## dkgA – Methylglyoxal reductase DkgA in Escherichia coli

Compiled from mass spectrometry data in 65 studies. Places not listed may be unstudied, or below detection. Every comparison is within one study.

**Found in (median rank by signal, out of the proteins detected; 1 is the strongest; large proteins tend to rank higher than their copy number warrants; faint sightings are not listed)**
  cultured cells (Escherichia coli with Escherichia phage hildybeyeler) — #190 of 2400 (1 study)
  biofilm — #260 of 2100 (2 studies, 210 to 310)
  adhered cells — #220 of 1000 (1 study)
  cultured cells (Escherichia coli with Eggerthella lenta) — #280 of 1300 (1 study)
  cultured cells — #500 of 1800 (56 studies, middle half 260 to 750)
  bdelloplasts (Escherichia coli with Bdellovibrio bacteriovorus) — #340 of 670 (1 study)
  cultured cells (Escherichia coli with Piromyces finnis) — #830 of 1600 (1 study)
  cultured cells (Escherichia coli with Escherichia virus T7) — #1100 of 2700 (1 study)

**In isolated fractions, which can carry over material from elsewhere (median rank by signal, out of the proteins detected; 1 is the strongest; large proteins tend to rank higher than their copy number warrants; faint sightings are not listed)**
  cultured cells, 30S ribosomal particles — #250 of 1000 (1 study)
  cultured cells, insoluble fraction — #440 of 2200 (1 study)
  cultured cells, soluble fraction — #470 of 2100 (1 study)

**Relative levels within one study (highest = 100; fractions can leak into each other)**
  fractions of cultured cells: Tris-soluble fraction 100

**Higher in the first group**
  pta mutant vs wild type [Escherichia coli cells]: 1.6× (n=3)
  editing-deficient IleRS vs wild-type IleRS, both with clpB deletion and norvaline added [Escherichia coli K-12 cells]: 1.7× (n=4)
  exponential phase vs lag phase [Escherichia coli K-12 DH5α cells grown in M9LB medium]: 1.4× (n=3)
  exponential phase vs lag phase [OOPS interphase (protein-RNA adducts) from UV-cross-linked Escherichia coli K-12 DH5α cells grown in M9LB medium]: 1.3× (n=3)
  5x rnpA49 amplification vs rnpA49 parent, both at 30 C [Escherichia coli K-12 MG1655 cultures]: 1.3× (n=2)
  argR deletion vs wild type, both in glucose plus L-arginine [Escherichia coli BW25113 cells grown in M9 minimal medium]: 1.6× (n=3)
  Resc4 expression vs natural metC expression [soluble fraction of E. coli delta metC cells grown in minimal medium to stationary phase]: 1.9× (n=3)

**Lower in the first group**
  TMN vs water control [biofilms of Escherichia coli strain Ec223]: 1.8× (n=4)
  TMN vs water control [biofilms of Escherichia coli variant TMN_2 derived from strain Ec723]: 1.6× (n=4)
  TMN-selected variant TMN_2 vs parental strain, both water controls [biofilms of Escherichia coli variant TMN_2 derived from strain Ec1655 vs biofilms of Escherichia coli strain Ec1655]: 1.6× (n=4)
  dnaKJ deletion vs wild type [Escherichia coli MG1655 cells grown in LB]: 2.4× (n=2)
  aerobic vs anaerobic growth, wild type [Escherichia coli K-12 MG1655 cells grown in MOPS glucose minimal medium]: 1.5× (n=3)
  90 min outgrowth vs stationary phase (0 min) [Escherichia coli K-12 cells growing in LB]: 2.7× (n=2)
  miaA deletion vs wild type [extraintestinal pathogenic Escherichia coli strain UTI89 grown in LB to mid-log phase]: 2.4× (n=3)
  relA spoT double mutant vs wild type [Escherichia coli MG1655 cultures grown to mid-log phase]: 2.6× (n=3)
  hfq deletion vs wild type [Escherichia coli K-12 MG1655 cells grown in Gutnick minimal medium and nitrogen-starved for 24 h]: 2.3× (n=3)
  nitroxoline-resistant mutant M10 vs wild type [Escherichia coli ATCC 25922 grown to early stationary phase in Mueller-Hinton broth]: 1.5× (n=4)
  5x rnpA49 amplification vs rnpA49 parent, both at 40 C [Escherichia coli K-12 MG1655 cultures]: 1.5× (n=2)
  tusA deletion vs wild type [Escherichia coli BW25113 cells grown anaerobically in LB with nitrate]: 2.8× (n=3)
  mnmA deletion vs wild type [Escherichia coli BW25113 cells grown anaerobically in LB with nitrate]: 2.2× (n=3)
  corramycin (0.125x MIC) vs DMSO [Escherichia coli ATCC 25922 cells grown in LB to early stationary phase]: 1.6× (n=4)
  evolved K4Me2 vs K4e parental strain, during mevalonate production [engineered formatotrophic Escherichia coli K4 strains carrying the mevalonate pathway plasmid]: 6.8× (n=4)
  evolved K4Me2 vs K4e parental strain [engineered formatotrophic Escherichia coli K4 strains]: 1.5× (n=3)
  glucose plus casamino acids vs glucose only, wild type [Escherichia coli BW25113 cells grown in M9 minimal medium]: 2.4× (n=3)
  glucose plus casamino acids vs glucose only, strain LY177 [Escherichia coli cells grown in M9 minimal medium]: 2.2× (n=3)
  0.05 mM IPTG vs no IPTG, phaB plasmid [engineered E. coli strain MX203 cultures]: 5.5× (n=3)
  0.5 mM IPTG vs no IPTG, phaB plasmid [engineered E. coli strain MX203 cultures]: 24× (n=3)

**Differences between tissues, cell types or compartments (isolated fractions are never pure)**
  Tris/Triton X-100-soluble fraction vs Tris-soluble fraction [Escherichia coli K-12 MG1655 cells grown in LB to early stationary phase]: quantified only in Tris-soluble (n=3)
  outer membrane vesicles vs parent whole bacteria [Escherichia coli cultured cells]: 56× lower (n=3)